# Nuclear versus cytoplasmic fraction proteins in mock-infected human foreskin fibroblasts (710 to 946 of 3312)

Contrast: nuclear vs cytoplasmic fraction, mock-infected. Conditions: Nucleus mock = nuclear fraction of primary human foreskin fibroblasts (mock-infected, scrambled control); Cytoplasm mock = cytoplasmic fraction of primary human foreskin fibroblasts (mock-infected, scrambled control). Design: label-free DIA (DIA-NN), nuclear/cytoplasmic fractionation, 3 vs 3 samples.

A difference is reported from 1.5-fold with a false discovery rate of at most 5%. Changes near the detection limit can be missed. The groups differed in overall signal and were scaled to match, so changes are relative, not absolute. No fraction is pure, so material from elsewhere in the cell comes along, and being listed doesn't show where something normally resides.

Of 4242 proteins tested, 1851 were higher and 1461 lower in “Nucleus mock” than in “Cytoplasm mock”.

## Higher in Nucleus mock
Gene	Accession	Name	Factor	Same direction in
PLPP3	O14495	Phospholipid phosphatase 3	18×	3/3
GNAS	Q5JWF2	Guanine nucleotide-binding protein G(s) subunit alpha isoforms XLas	18×	3/3
SMARCC1	Q92922	SWI/SNF complex subunit SMARCC1	18×	3/3
XAB2	Q9HCS7	Pre-mRNA-splicing factor SYF1	18×	3/3
SIN3A	Q96ST3	Paired amphipathic helix protein Sin3a	17×	3/3
RBBP4/RBBP7	Q09028	Histone-binding protein RBBP4	17×	3/3
CPSF2	Q9P2I0	Cleavage and polyadenylation specificity factor subunit 2	17×	3/3
INTS3	Q68E01	Integrator complex subunit 3	17×	3/3
YES1	P07947	Tyrosine-protein kinase Yes	17×	3/3
CAV1	Q03135	Caveolin-1	17×	3/3
CAV2	P51636	Caveolin-2	17×	3/3
SMC1A	Q14683	Structural maintenance of chromosomes protein 1A	17×	3/3
SLC26A2	P50443	Sulfate transporter	17×	3/3
NCOA5	Q9HCD5	Nuclear receptor coactivator 5	17×	3/3
MED17	Q9NVC6	Mediator of RNA polymerase II transcription subunit 17	17×	3/3
UTP4	Q969X6	U3 small nucleolar RNA-associated protein 4 homolog	17×	3/3
NUP93	Q8N1F7	Nuclear pore complex protein Nup93	17×	3/3
SRRM2	Q9UQ35	Serine/arginine repetitive matrix protein 2	17×	3/3
CHD4	Q14839	Chromodomain-helicase-DNA-binding protein 4	17×	3/3
ISY1	Q9ULR0	Pre-mRNA-splicing factor ISY1 homolog	17×	3/3
ACTG1	P63261	Actin, cytoplasmic 2	16×	3/3
SUMO1	P63165	Small ubiquitin-related modifier 1	16×	3/3
CDC40	O60508	Pre-mRNA-processing factor 17	16×	3/3
AHCTF1	Q8WYP5	Protein ELYS	16×	3/3
GOLGA7	Q7Z5G4	Golgin subfamily A member 7	16×	3/3
CCDC86	Q9H6F5	Coiled-coil domain-containing protein 86	16×	3/3
SMCHD1	A6NHR9	Structural maintenance of chromosomes flexible hinge domain-containing protein 1	16×	3/3
SART1	O43290	U4/U6.U5 tri-snRNP-associated protein 1	16×	3/3
TMPO	P42167	Lamina-associated polypeptide 2, isoforms beta/gamma	16×	3/3
ATP6V0D1	P61421	V-type proton ATPase subunit d 1	16×	3/3
UBR5	O95071	E3 ubiquitin-protein ligase UBR5	16×	3/3
FARP1	Q9Y4F1	FERM, ARHGEF and pleckstrin domain-containing protein 1	16×	3/3
MED12	Q93074	Mediator of RNA polymerase II transcription subunit 12	16×	3/3
PRPF3	O43395	U4/U6 small nuclear ribonucleoprotein Prp3	16×	3/3
HPDL	Q96IR7	4-hydroxyphenylpyruvate dioxygenase-like protein	16×	2/2
NUP42	O15504	Nucleoporin NUP42	16×	3/3
PWP1	Q13610	Periodic tryptophan protein 1 homolog	16×	3/3
RECK	O95980	Reversion-inducing cysteine-rich protein with Kazal motifs	16×	3/3
KRR1	Q13601	KRR1 small subunit processome component homolog	16×	3/3
GNAI3	P08754	Guanine nucleotide-binding protein G(i) subunit alpha-3	15×	3/3
EXOSC4	Q9NPD3	Exosome complex component RRP41	15×	3/3
POGZ	Q7Z3K3	Pogo transposable element with ZNF domain	15×	3/3
MRGPRF	Q96AM1	Mas-related G-protein coupled receptor member F	15×	3/3
HDAC2	Q92769	Histone deacetylase 2	15×	3/3
MYH10	P35580	Myosin-10	15×	3/3
CWC22	Q9HCG8	Pre-mRNA-splicing factor CWC22 homolog	15×	3/3
PPP1R10	Q96QC0	Serine/threonine-protein phosphatase 1 regulatory subunit 10	15×	3/3
INTS11	Q5TA45	Integrator complex subunit 11	15×	3/3
STOM	P27105	Stomatin	15×	3/3
NEU1	Q99519	Sialidase-1	15×	3/3
TMEM131	Q92545	Transmembrane protein 131	15×	3/3
MED24	O75448	Mediator of RNA polymerase II transcription subunit 24	15×	3/3
NUP88	Q99567	Nuclear pore complex protein Nup88	15×	3/3
ACBD5	Q5T8D3	Acyl-CoA-binding domain-containing protein 5	15×	3/3
PAK1IP1	Q9NWT1	p21-activated protein kinase-interacting protein 1	14×	3/3
MAD1L1	Q9Y6D9	Mitotic spindle assembly checkpoint protein MAD1	14×	3/3
POLR1A	O95602	DNA-directed RNA polymerase I subunit RPA1	14×	3/3
MOXD1	Q6UVY6	DBH-like monooxygenase protein 1	14×	3/3
AQR	O60306	RNA helicase aquarius	14×	3/3
CAVIN3	Q969G5	Caveolae-associated protein 3	14×	3/3
CCNY	Q8ND76	Cyclin-Y	14×	3/3
NUP43	Q8NFH3	Nucleoporin Nup43	14×	3/3
CRNKL1	Q9BZJ0	Crooked neck-like protein 1	14×	3/3
NUP62	P37198	Nuclear pore glycoprotein p62	14×	3/3
RBM12B	Q8IXT5	RNA-binding protein 12B	14×	3/3
SP100	P23497	Nuclear autoantigen Sp-100	14×	3/3
SNRNP27	Q8WVK2	U4/U6.U5 small nuclear ribonucleoprotein 27 kDa protein	14×	3/3
TRA2B	P62995	Transformer-2 protein homolog beta	14×	3/3
KHDRBS1	Q07666	KH domain-containing, RNA-binding, signal transduction-associated protein 1	14×	3/3
NUP50	Q9UKX7	Nuclear pore complex protein Nup50	13×	3/3
DDX55	Q8NHQ9	ATP-dependent RNA helicase DDX55	13×	3/3
LYN	P07948	Tyrosine-protein kinase Lyn	13×	3/3
INTS7	Q9NVH2	Integrator complex subunit 7	13×	3/3
POLR2A	P24928	DNA-directed RNA polymerase II subunit RPB1	13×	3/3
MDN1	Q9NU22	Midasin	13×	3/3
TRA2A	Q13595	Transformer-2 protein homolog alpha	13×	3/3
GNB1	P62873	Guanine nucleotide-binding protein G(I)/G(S)/G(T) subunit beta-1	13×	3/3
TBP	P20226	TATA-box-binding protein	13×	3/3
PPIE	Q9UNP9	Peptidyl-prolyl cis-trans isomerase E	13×	3/3

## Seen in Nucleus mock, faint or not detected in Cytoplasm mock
Gene name	Protein id	Protein name	Replicates detected
FBXO11	Q86XK2	F-box only protein 11	3/3
BEND3	Q5T5X7	BEN domain-containing protein 3	3/3
EPC2	Q52LR7	Enhancer of polycomb homolog 2	3/3
CCNT1	O60563	Cyclin-T1	3/3
DUSP11	O75319	RNA/RNP complex-1-interacting phosphatase	3/3
HMG20B	Q9P0W2	SWI/SNF-related matrix-associated actin-dependent regulator of chromatin subfamily E member 1-related	3/3
TNRC18	O15417	Trinucleotide repeat-containing gene 18 protein	3/3
TAF5L	O75529	TAF5-like RNA polymerase II p300/CBP-associated factor-associated factor 65 kDa subunit 5L	3/3
ZMYM3	Q14202	Zinc finger MYM-type protein 3	3/3
THAP12	O43422	52 kDa repressor of the inhibitor of the protein kinase	3/3
CNTROB	Q8N137	Centrobin	3/3
RGS17	Q9UGC6	Regulator of G-protein signaling 17	3/3
SP110	Q9HB58	Sp110 nuclear body protein	3/3
NR0B1	P51843	Nuclear receptor subfamily 0 group B member 1	3/3
CD14	P08571	Monocyte differentiation antigen CD14	3/3
EPC1	Q9H2F5	Enhancer of polycomb homolog 1	3/3
ADARB1	P78563	Double-stranded RNA-specific editase 1	3/3
CWC25	Q9NXE8	Pre-mRNA-splicing factor CWC25 homolog	3/3
CGAS	Q8N884	Cyclic GMP-AMP synthase	3/3
TMCO3	Q6UWJ1	Transmembrane and coiled-coil domain-containing protein 3	3/3
KLHL7	Q8IXQ5	Kelch-like protein 7	3/3
RMND5A	Q9H871	E3 ubiquitin-protein transferase RMND5A	3/3
SUPT20H	Q8NEM7	Transcription factor SPT20 homolog	3/3
LRIF1	Q5T3J3	Ligand-dependent nuclear receptor-interacting factor 1	3/3
PWWP2A	Q96N64	PWWP domain-containing protein 2A	3/3
CENPA	P49450	Histone H3-like centromeric protein A	3/3
ACTR6	Q9GZN1	Actin-related protein 6	3/3
BRMS1	Q9HCU9	Breast cancer metastasis-suppressor 1	3/3
PCNX3	Q9H6A9	Pecanex-like protein 3	3/3
ZNF280D	Q6N043	Zinc finger protein 280D	3/3
CEP250	Q9BV73	Centrosome-associated protein CEP250	3/3
PLAUR	Q03405	Urokinase plasminogen activator surface receptor	3/3
SF3B5	Q9BWJ5	Splicing factor 3B subunit 5	3/3
DGCR8	Q8WYQ5	Microprocessor complex subunit DGCR8	3/3
LSAMP	Q13449	Limbic system-associated membrane protein	3/3
ARID4B	Q4LE39	AT-rich interactive domain-containing protein 4B	3/3
INTS6L/INTS6	Q5JSJ4	Integrator complex subunit 6-like	3/3
ZNF280C	Q8ND82	Zinc finger protein 280C	3/3
CENPV	Q7Z7K6	Centromere protein V	3/3
RBMX2	Q9Y388	RNA-binding motif protein, X-linked 2	3/3
GZF1	Q9H116	GDNF-inducible zinc finger protein 1	3/3
CENPT	Q96BT3	Centromere protein T	3/3
TRIM41	Q8WV44	E3 ubiquitin-protein ligase TRIM41	3/3
MCRS1	Q96EZ8	Microspherule protein 1	3/3
MCM10	Q7L590	Protein MCM10 homolog	3/3
TRPC4	Q9UBN4	Short transient receptor potential channel 4	3/3
ZFHX3	Q15911	Zinc finger homeobox protein 3	3/3
TADA3	O75528	Transcriptional adapter 3	3/3
B9D1	Q9UPM9	B9 domain-containing protein 1	3/3
CEP135	Q66GS9	Centrosomal protein of 135 kDa	3/3
CENPP	Q6IPU0	Centromere protein P	3/3
DHX34	Q14147	Probable ATP-dependent RNA helicase DHX34	3/3
ANKRD11	Q6UB99	Ankyrin repeat domain-containing protein 11	3/3
PIGQ	Q9BRB3	Phosphatidylinositol N-acetylglucosaminyltransferase subunit Q	3/3
ZNF768	Q9H5H4	Zinc finger protein 768	3/3
SUV39H1	O43463	Histone-lysine N-methyltransferase SUV39H1	3/3
ZNF516	Q92618	Zinc finger protein 516	3/3
STEAP1	Q9UHE8	STEAP1 protein	3/3
ZNF93	P35789	Zinc finger protein 93	3/3
CCNT2	O60583	Cyclin-T2	3/3
BCL7B	Q9BQE9	B-cell CLL/lymphoma 7 protein family member B	3/3
MX2	P20592	Interferon-induced GTP-binding protein Mx2	3/3
AEN	Q8WTP8	Apoptosis-enhancing nuclease	3/3
ZDHHC18	Q9NUE0	Palmitoyltransferase ZDHHC18	3/3
PHF10	Q8WUB8	PHD finger protein 10	3/3
FAM32A	Q9Y421	Protein FAM32A	3/3
KDM5B	Q9UGL1	Lysine-specific demethylase 5B	3/3
ARID4A	P29374	AT-rich interactive domain-containing protein 4A	3/3
ZNF143	P52747	Zinc finger protein 143	3/3
SENP7	Q9BQF6	Sentrin-specific protease 7	3/3
IL33	O95760	Interleukin-33	3/3
NKAPD1	Q6ZUT1	Uncharacterized protein NKAPD1	3/3
PEX2	P28328	Peroxisome biogenesis factor 2	3/3
LGALS9	O00182	Galectin-9	3/3
MED30	Q96HR3	Mediator of RNA polymerase II transcription subunit 30	3/3
POT1	Q9NUX5	Protection of telomeres protein 1	3/3
TTC14	Q96N46	Tetratricopeptide repeat protein 14	3/3
HMGXB4	Q9UGU5	HMG domain-containing protein 4	3/3
WDR83	Q9BRX9	WD repeat domain-containing protein 83	3/3

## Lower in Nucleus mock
Gene name	Accession	Protein	Factor	Same direction in
PHPT1	Q9NRX4	14 kDa phosphohistidine phosphatase	8.2×	2/2
GSN	P06396	Gelsolin	8.2×	3/3
SEPTIN7	Q16181	Septin-7	8.2×	3/3
CAPN2	P17655	Calpain-2 catalytic subunit	8.2×	3/3
AK3	Q9UIJ7	GTP:AMP phosphotransferase AK3, mitochondrial	8.2×	2/2
HYOU1	Q9Y4L1	Hypoxia up-regulated protein 1	8.1×	3/3
TUBB6	Q9BUF5	Tubulin beta-6 chain	8.1×	3/3
GSPT2	Q8IYD1	Eukaryotic peptide chain release factor GTP-binding subunit ERF3B	8.1×	2/2
CCDC134	Q9H6E4	Coiled-coil domain-containing protein 134	8.1×	2/2
PPP2R2A	P63151	Serine/threonine-protein phosphatase 2A 55 kDa regulatory subunit B alpha isoform	8.1×	3/3
REXO2	Q9Y3B8	Oligoribonuclease, mitochondrial	8.1×	2/2
ARL6IP1	Q15041	ADP-ribosylation factor-like protein 6-interacting protein 1	8×	2/2
MARCKS	P29966	Myristoylated alanine-rich C-kinase substrate	8×	3/3
HSP90B1	P14625	Endoplasmin	8×	3/3
SEC24C	P53992	Protein transport protein Sec24C	8×	3/3
PXK	Q7Z7A4	PX domain-containing protein kinase-like protein	8×	2/2
ACLY	P53396	ATP-citrate synthase	7.9×	3/3
ASS1	P00966	Argininosuccinate synthase	7.9×	3/3
PPIC	P45877	Peptidyl-prolyl cis-trans isomerase C	7.9×	3/3
DPCD	Q9BVM2	Protein DPCD	7.9×	2/2
FASN	P49327	Fatty acid synthase	7.9×	3/3
PTGES2	Q9H7Z7	Prostaglandin E synthase 2	7.9×	3/3
APEX1	P27695	DNA repair nuclease/redox regulator APEX1	7.8×	3/3
LAMP2	P13473	Lysosome-associated membrane glycoprotein 2	7.8×	3/3
GLRX3	O76003	Glutaredoxin-3	7.8×	3/3
CSTB	P04080	Cystatin-B	7.7×	3/3
PDLIM5	Q96HC4	PDZ and LIM domain protein 5	7.7×	3/3
LARP4B	Q92615	La-related protein 4B	7.7×	2/2
PRDX5	P30044	Peroxiredoxin-5, mitochondrial	7.7×	3/3
NSDHL	Q15738	Sterol-4-alpha-carboxylate 3-dehydrogenase, decarboxylating	7.7×	3/3
RTL8C	A6ZKI3	Retrotransposon Gag-like protein 8C	7.7×	2/2
ACAA1	P09110	3-ketoacyl-CoA thiolase, peroxisomal	7.7×	2/2
COTL1	Q14019	Coactosin-like protein	7.7×	3/3
SPARC	P09486	SPARC	7.7×	3/3
ARHGAP18	Q8N392	Rho GTPase-activating protein 18	7.7×	2/2
CTSB	P07858	Cathepsin B	7.7×	3/3
PRKCSH	P14314	Glucosidase 2 subunit beta	7.6×	3/3
MGLL	Q99685	Monoglyceride lipase	7.6×	3/3
APEH	P13798	Acylamino-acid-releasing enzyme	7.6×	2/2
RSU1	Q15404	Ras suppressor protein 1	7.6×	3/3
FKBP9	O95302	Peptidyl-prolyl cis-trans isomerase FKBP9	7.6×	3/3
NEK7	Q8TDX7	Serine/threonine-protein kinase Nek7	7.6×	2/2
PDXK	O00764	Pyridoxal kinase	7.6×	3/3
CARM1	Q86X55	Histone-arginine methyltransferase CARM1	7.5×	3/3
PBDC1	Q9BVG4	Protein PBDC1	7.5×	3/3
ARAP1	Q96P48	Arf-GAP with Rho-GAP domain, ANK repeat and PH domain-containing protein 1	7.5×	3/3
PITRM1	Q5JRX3	Presequence protease, mitochondrial	7.5×	2/2
COASY	Q13057	Bifunctional coenzyme A synthase	7.5×	2/2
MICAL2	O94851	[F-actin]-monooxygenase MICAL2	7.5×	3/3
ARHGAP1	Q07960	Rho GTPase-activating protein 1	7.5×	3/3
NCK1	P16333	SH2/SH3 adapter protein NCK1	7.5×	2/2
PFDN2	Q9UHV9	Prefoldin subunit 2	7.4×	3/3
SEC23A	Q15436	Protein transport protein Sec23A	7.4×	3/3
GSS	P48637	Glutathione synthetase	7.3×	2/2
GLS	O94925	Glutaminase kidney isoform, mitochondrial	7.3×	3/3
CAPN1	P07384	Calpain-1 catalytic subunit	7.3×	3/3
SELENBP1	Q13228	Methanethiol oxidase	7.3×	2/2
RDH11	Q8TC12	Retinol dehydrogenase 11	7.3×	3/3
PSME1	Q06323	Proteasome activator complex subunit 1	7.3×	3/3
PCYT1A	P49585	Choline-phosphate cytidylyltransferase A	7.3×	3/3
SERPINB6	P35237	Serpin B6	7.3×	3/3
TIMP1	P01033	Metalloproteinase inhibitor 1	7.2×	2/2
ATIC	P31939	Bifunctional purine biosynthesis protein ATIC	7.2×	3/3
ATL3	Q6DD88	Atlastin-3	7.2×	3/3
PLBD2	Q8NHP8	Putative phospholipase B-like 2	7.1×	3/3
VPS29	Q9UBQ0	Vacuolar protein sorting-associated protein 29	7.1×	3/3
CNOT2	Q9NZN8	CCR4-NOT transcription complex subunit 2	7.1×	3/3
COPB1	P53618	Coatomer subunit beta	7.1×	3/3
CNN3	Q15417	Calponin-3	7×	3/3
GAA	P10253	Lysosomal alpha-glucosidase	7×	3/3
EEF1A1	P68104	Elongation factor 1-alpha 1	7×	3/3
PYGB	P11216	Glycogen phosphorylase, brain form	7×	3/3
AHSA1	O95433	Activator of 90 kDa heat shock protein ATPase homolog 1	7×	2/2
PNP	P00491	Purine nucleoside phosphorylase	7×	2/2
TSN	Q15631	Translin	6.9×	3/3
AIDA	Q96BJ3	Axin interactor, dorsalization-associated protein	6.9×	2/2
CSRP1	P21291	Cysteine and glycine-rich protein 1	6.9×	3/3
ANXA2	P07355	Annexin A2	6.9×	3/3
RNPEP	Q9H4A4	Aminopeptidase B	6.9×	3/3